== Pfkp ATP-dependent 6-phosphofructokinase, platelet type, Mus musculus (entries 1 to 257 of 514) ==

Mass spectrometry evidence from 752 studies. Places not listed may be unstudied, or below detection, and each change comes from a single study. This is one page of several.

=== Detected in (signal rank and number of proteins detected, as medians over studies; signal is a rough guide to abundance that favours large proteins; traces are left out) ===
- lymph node T cells: #68 of 7000 (1 study)
- Th2 cells: #86 of 7200 (2 studies, 29 to 140)
- activated splenocytes: #81 of 5000 (1 study)
- cortical astrocytes: #80 of 3900 (2 studies, 65 to 94)
- sperm: #84 of 4200 (3 studies, 62 to 150)
- cytotoxic T cells: #120 of 6600 (5 studies, 87 to 170)
- γδT17 cells: #120 of 6100 (1 study)
- blood basophils: #100 of 3700 (1 study)
- ML-1 cells: #160 of 7000 (1 study)
- Th17 cells: #140 of 4600 (2 studies, 120 to 160)
- MutuDC cells: #170 of 6400 (1 study)
- MH22a cells: #170 of 6300 (1 study)
- prefrontal cortex: #160 of 5600 (4 studies, 110 to 190)
- thalamus: #160 of 5200 (2 studies, 160 to 170)
- nucleus pulposus: #160 of 4300 (1 study)
- activated T cells: #120 of 2300 (1 study)
- spinal cord macrophages: #230 of 8400 (1 study)
- corpus callosum: #190 of 5100 (2 studies, 130 to 260)
- N9 microglia: #220 of 6300 (1 study)
- IMG microglial cells: #270 of 7700 (2 studies, 170 to 370)
- ventral tegmental area: #180 of 3200 (1 study)
- round spermatids: #250 of 6100 (2 studies, 240 to 260)
- natural killer cells: #220 of 4600 (1 study)
- retina: #180 of 3000 (16 studies, middle half 130 to 280)
- E0771 cells: #260 of 6000 (1 study)
- midbrain: #240 of 5100 (1 study)
- cerebral cortex: #240 of 4500 (15 studies, middle half 140 to 350)
- Ba/F3 cells: #260 of 4900 (3 studies, 160 to 330)
- cultured hippocampal neurons: #240 of 4400 (1 study)
- T-cell blasts: #240 of 4100 (1 study)
- striatum: #260 of 4700 (11 studies, middle half 180 to 300)
- CD8+ T cells: #320 of 6500 (15 studies, middle half 200 to 430)
- lung fibroblasts: #340 of 7100 (1 study)
- cortico-hippocampal neurons: #250 of 3800 (1 study)
- olfactory bulb: #240 of 3600 (3 studies, 190 to 750)
- medial prefrontal cortex: #200 of 2400 (1 study)
- forebrain: #290 of 4700 (2 studies, 170 to 410)
- brain: #280 of 4200 (46 studies, middle half 190 to 390)
- neural retina: #350 of 6200 (2 studies, 110 to 590)
- CD4+ T cells: #350 of 6100 (9 studies, middle half 310 to 630)
- hippocampal slice culture: #190 of 1800 (1 study)
- hippocampus: #290 of 4100 (48 studies, middle half 200 to 390)
- caudate putamen: #180 of 1500 (1 study)
- lung tumor: #330 of 5000 (2 studies, 95 to 570)
- ventral mesencephalon: #180 of 1500 (1 study)
- alveolar macrophages: #300 of 4000 (1 study)
- hematopoietic progenitor cells: #390 of 6600 (1 study)
- motor cortex: #220 of 2100 (1 study)
- B16 cells: #360 of 5600 (1 study)
- distal colon: #380 of 6000 (1 study)
- thoracic aorta: #430 of 7900 (1 study)
- testis: #350 of 4800 (8 studies, middle half 340 to 410)
- proximal colon: #390 of 5900 (1 study)
- gastruloids: #370 of 5000 (1 study)
- pericytes: #370 of 5000 (1 study)
- medial forebrain bundle: #200 of 1500 (1 study)
- mixed forebrain culture: #300 of 3300 (1 study)
- bone marrow-derived dendritic cells (Mus musculus with Murine coronavirus): #270 of 2600 (1 study)
- astrocytes: #450 of 6800 (2 studies, 63 to 830)
- nucleus accumbens: #220 of 1700 (4 studies, 160 to 290)
- bone marrow-derived dendritic cells: #290 of 2900 (2 studies, 270 to 310)
- small intestine: #410 of 5200 (3 studies, 250 to 720)
- dorsal root ganglion: #500 of 7900 (3 studies, 160 to 680)
- hippocampal neurons: #500 of 7300 (2 studies, 340 to 670)
- RAW264.7 cells (Mus musculus with Streptococcus suis): #320 of 2800 (1 study)
- cardiac outflow tract: #480 of 6200 (1 study)
- mast cells: #490 of 6600 (1 study)
- LLC cells: #450 of 5500 (1 study)
- hypothalamus: #380 of 3900 (9 studies, middle half 290 to 470)
- T cells: #440 of 5100 (4 studies, 240 to 720)
- spinal cord: #370 of 3300 (6 studies, 180 to 610)
- intestinal organoids: #450 of 4600 (3 studies, 410 to 1700)
- C2C12 cells: #520 of 6100 (2 studies, 510 to 530)
- RAW264.7 cells: #420 of 3800 (6 studies, 160 to 940)
- paw skin: #580 of 6900 (2 studies, 550 to 600)
- stomach: #610 of 7700 (3 studies, 520 to 690)
- frontal cortex: #450 of 4200 (3 studies, 410 to 640)
- intestine: #540 of 6000 (4 studies, 310 to 750)
- cortex: #350 of 2500 (5 studies, 170 to 430)
- activated CD4+ T cells: #480 of 4600 (2 studies, 240 to 730)
- colon epithelium (Mus musculus with Citrobacter rodentium): #570 of 6300 (1 study)
- BV-2 cells: #580 of 6000 (5 studies, 510 to 940)
- induced regulatory T cells: #470 of 3800 (1 study)
- large intestine: #680 of 7300 (1 study)
- hippocampal CA pyramidal cell layer: #490 of 3800 (1 study)
- colon: #470 of 3400 (11 studies, middle half 380 to 610)
- quadriceps muscle: #520 of 4000 (1 study)
- pancreatic cancer organoids: #590 of 5100 (1 study)
- cortical neurons: #640 of 5800 (4 studies, 220 to 3800)
- monocytic MDSCs: #370 of 1900 (1 study)
- peripheral nerve: #470 of 2900 (1 study)
- PMJ2-R cells: #170 of 370 (1 study)
- spleen T cells: #500 of 3300 (1 study)
- jejunum: #590 of 4500 (4 studies, 150 to 1100)
- blood myeloid cells: #680 of 6000 (1 study)
- sciatic nerve: #650 of 5500 (6 studies, 190 to 1200)
- rod photoreceptors: #290 of 1100 (1 study)
- forebrain excitatory neurons: #610 of 4700 (1 study)
- aorta: #540 of 3600 (5 studies, 360 to 830)
- NSC-34 cells: #720 of 6300 (1 study)
- superior mesenteric artery: #450 of 2400 (1 study)
- Purkinje cells: #470 of 2600 (1 study)
- pluripotent stem cells: #760 of 7000 (1 study)
- neuroblastoma tumor: #840 of 8200 (2 studies, 760 to 910)
- MIN6 cells: #700 of 5600 (2 studies, 320 to 1100)
- cancer-associated fibroblasts: #690 of 5500 (1 study)
- bone marrow monocytes: #600 of 4100 (1 study)
- naive CD8+ T cells: #650 of 4700 (2 studies, 510 to 780)
- middle cerebral artery: #310 of 1100 (1 study)
- muscle satellite cells: #490 of 2700 (1 study)
- peritoneal mast cells: #660 of 4700 (1 study)
- colonic mucus: #380 of 1500 (1 study)
- bone marrow-derived macrophages: #580 of 3600 (13 studies, middle half 330 to 920)
- dentate gyrus: #610 of 3800 (2 studies, 550 to 660)
- ileum: #390 of 1600 (3 studies, 220 to 440)
- immortalized macrophages: #580 of 3400 (2 studies, 160 to 1000)
- preosteoclasts: #740 of 5600 (1 study)
- splenic CD4+ T cells: #410 of 1700 (1 study)
- small mesenteric artery: #330 of 1100 (1 study)
- NCU10K cells: #620 of 3600 (1 study)
- primary neurons: #990 of 9200 (1 study)
- Hoxb8-derived macrophages: #740 of 5100 (2 studies, 510 to 980)
- brainstem: #600 of 3300 (1 study)
- EpH4 cells: #460 of 1800 (1 study)
- osteoclasts: #630 of 3400 (1 study)
- BMA3.1A7 cells: #810 of 5500 (1 study)
- colon (Mus musculus with Citrobacter rodentium): #750 of 4700 (1 study)
- dentate gyrus granule cell layer: #670 of 3700 (1 study)
- bone marrow inflammatory monocytes: #900 of 6700 (1 study)
- pulmonary artery smooth muscle cells: #520 of 2200 (1 study)
- thymus: #990 of 7800 (3 studies, 660 to 1600)
- skin: #580 of 2600 (4 studies, 440 to 840)
- tendon: #540 of 2300 (1 study)
- brain endothelial cells: #750 of 4300 (5 studies, 580 to 1700)
- peritoneal exudate cells: #800 of 4700 (1 study)
- gastric epithelial cells: #770 of 4400 (1 study)
- circle of Willis: #750 of 4000 (1 study)
- naive CD4+ T cells: #700 of 3500 (4 studies, 450 to 1300)
- CGR8 cells: #920 of 6000 (1 study)
- macrophages: #890 of 5500 (2 studies, 680 to 1100)
- cerebellum: #720 of 3600 (11 studies, middle half 550 to 960)
- hippocampal graft (Homo sapiens with Mus musculus): #1100 of 7600 (1 study)
- embryonic heart ventricle: #270 of 500 (1 study)
- epididymal white adipose tissue: #870 of 4800 (5 studies, 270 to 1600)
- spleen: #1000 of 6600 (11 studies, middle half 800 to 1300)
- embryonic stem cells: #880 of 4900 (26 studies, middle half 510 to 1200)
- B cells: #980 of 6000 (3 studies, 220 to 1200)
- right atrium: #950 of 5500 (2 studies, 880 to 1000)
- brown adipose tissue: #800 of 3800 (12 studies, middle half 560 to 910)
- immortalized bone marrow-derived macrophages: #880 of 4400 (5 studies, 220 to 1200)
- AML cells: #990 of 5600 (1 study)
- bone marrow neutrophils: #860 of 4000 (3 studies, 710 to 1300)
- cecum: #880 of 4200 (1 study)
- gonadal adipose tissue: #1100 of 6400 (1 study)
- blood progenitor cells: #1200 of 8300 (1 study)
- activated B cells: #1200 of 7800 (2 studies, 1100 to 1300)
- left atrium: #1000 of 5300 (2 studies)
- dendritic cells: #330 of 560 (1 study)
- aortic root: #730 of 2400 (1 study)
- intestinal smooth muscle: #470 of 960 (1 study)
- kidney: #1100 of 5100 (25 studies, middle half 810 to 1300)
- lung neutrophils: #970 of 4000 (2 studies, 600 to 1300)
- LM3 cells: #1200 of 5800 (1 study)
- Neuro-2a cells: #1100 of 5200 (4 studies, 430 to 1900)
- synovial fluid: #700 of 2000 (1 study)
- B16-F10 cells: #1400 of 7400 (1 study)
- lung: #1200 of 5700 (19 studies, middle half 850 to 1600)
- left ventricle: #1100 of 4800 (5 studies, 460 to 2300)
- bone marrow-derived macrophages (Mus musculus with Mycobacterium avium): #740 of 2100 (1 study)
- lineage-negative bone marrow cells: #1000 of 4000 (1 study)
- tenocytes: #1300 of 6200 (1 study)
- spleen B cells: #1200 of 5900 (2 studies, 1200 to 1300)
- kidney (Mus musculus with Mouse kidney parvovirus): #740 of 2100 (1 study)
- heart infarct border zone: #880 of 2900 (1 study)
- heart: #1000 of 3600 (29 studies, middle half 570 to 1300)
- cardiomyocytes: #740 of 1800 (3 studies, 640 to 840)
- ileum (Mus musculus with Schistosoma mansoni): #570 of 1100 (1 study)
- subcutaneous white adipose tissue: #1400 of 6100 (3 studies, 1200 to 1700)
- kidney abscess (Mus musculus with Staphylococcus aureus): #810 of 2100 (1 study)
- bone marrow: #1200 of 4400 (4 studies, 970 to 1700)
- right ventricle: #1300 of 4900 (3 studies, 940 to 2000)
- skin fibroblasts: #1300 of 5400 (1 study)
- peritoneal macrophages: #1500 of 6800 (1 study)
- intestinal epithelial cells: #1500 of 7300 (1 study)
- colon epithelial cells: #1300 of 4700 (5 studies, 200 to 1700)
- calvarial osteoblasts: #1300 of 4800 (1 study)
- subcutaneous adipose tissue: #1500 of 6200 (2 studies, 890 to 2000)
- forepaw: #1100 of 3500 (1 study)
- cortical GFP-negative cells: #1300 of 4700 (1 study)
- cone photoreceptors: #630 of 1100 (1 study)
- reprogrammed hepatocytes: #1200 of 3800 (1 study)
- heart left ventricle: #1000 of 2900 (7 studies, 400 to 1100)
- leukemia stem cells: #1500 of 6100 (2 studies, 1000 to 2000)
- aortic arch: #850 of 1900 (2 studies, 570 to 1100)
- liver-recruited macrophages: #1300 of 4600 (1 study)
- cortical thymic epithelial cells: #1100 of 2900 (1 study)
- small intestine epithelium: #1300 of 4200 (2 studies, 920 to 1700)
- TtT/GF cells: #880 of 2000 (1 study)
- liver endothelial cells: #1300 of 4100 (1 study)
- gonadal white adipocytes: #1800 of 7600 (1 study)
- bone marrow pro/pre-B cells: #1300 of 4200 (1 study)
- cerebral microvessels: #980 of 2300 (1 study)
- visceral adipose tissue: #1600 of 6300 (2 studies, 830 to 2400)
- J774A.1 cells: #1600 of 5900 (1 study)
- hepatocellular carcinoma tumor: #700 of 1100 (1 study)
- lymph node fibroblastic reticular cells: #1100 of 2800 (1 study)
- glomeruli: #2100 of 9700 (1 study)
- liver sinusoidal endothelial cells: #1700 of 6500 (1 study)
- oocytes: #1100 of 2800 (4 studies, 960 to 1900)
- back skin: #1300 of 3600 (1 study)
- pancreatic islets: #1800 of 7200 (4 studies, 1400 to 3200)
- Hoxb8 progenitor cells: #1500 of 4800 (1 study)
- adipose tissue: #1800 of 6500 (1 study)
- 3T3-L1 adipocytes: #1200 of 3000 (1 study)
- cardiac endothelial cells: #1000 of 2100 (1 study)
- kidney tubules: #1700 of 6100 (2 studies, 1400 to 2100)
- Pfa1 embryonic fibroblasts: #1200 of 2800 (1 study)
- MEF cells: #1600 of 5100 (1 study)
- lung adenocarcinoma cells: #1700 of 5500 (1 study)
- podocytes: #2000 of 7400 (1 study)
- full-grown oocytes: #1500 of 4200 (1 study)
- diaphragm: #1900 of 6100 (1 study)
- Hepa 1-6 cells: #1900 of 6100 (2 studies, 1700 to 2000)
- cerebrospinal fluid: #1300 of 2800 (1 study)
- NIH-3T3 cells: #1600 of 4400 (6 studies, 740 to 3200)
- forearm bone: #1900 of 6400 (1 study)
- Hoxb8-FL cells: #1200 of 2600 (1 study)
- C2C12 myoblasts: #1000 of 1700 (1 study)
- marginal zone B cells: #1700 of 4900 (1 study)
- splenic marginal zone B cells: #1700 of 4900 (1 study)
- lens fiber cells: #1200 of 2300 (1 study)
- pancreatic cancer cells: #2100 of 7100 (1 study)
- iKras PDAC cells: #1800 of 5100 (1 study)
- spinal cord neural stem cells: #1800 of 5400 (1 study)
- microglia: #1700 of 4800 (6 studies, 320 to 4300)
- submandibular gland: #1600 of 3900 (1 study)
- pelvis: #2000 of 6100 (1 study)
- cortical cultures (Mus musculus with Human alphaherpesvirus 1): #1600 of 4100 (1 study)
- embryonic fibroblasts: #1900 of 5700 (22 studies, middle half 1600 to 2500)
- C2C12 myotubes: #1600 of 3700 (4 studies, 1200 to 2900)
- bEnd.3 cells: #1900 of 5300 (2 studies, 1700 to 2200)
- cortical cultures: #1700 of 4200 (1 study)
- abscess interface (Mus musculus with Staphylococcus aureus): #1300 of 2200 (1 study)
- dorsal root ganglion macrophages: #1200 of 1900 (1 study)
- cultured microglia: #2300 of 7000 (1 study)
- femur: #2100 of 6200 (1 study)
- fibroblasts: #2200 of 6400 (2 studies, 1700 to 2600)
- kidney glomerulus: #2600 of 8800 (1 study)
- spermatogonia: #2200 of 5900 (2 studies, 1900 to 2400)
- Hoxb8-derived neutrophils: #1800 of 3900 (1 study)
- blood plasma: #1200 of 1700 (2 studies, 720 to 1600)
- intestinal crypts: #1700 of 3800 (2 studies, 1300 to 2200)
- calvaria: #1900 of 4600 (1 study)
- skeletal muscle: #1900 of 4600 (5 studies, 1100 to 3700)
- back skin dermis: #1200 of 1900 (1 study)
- GT1-7 cells: #1800 of 3700 (1 study)
- pre-B cells: #1600 of 3000 (2 studies, 1200 to 2000)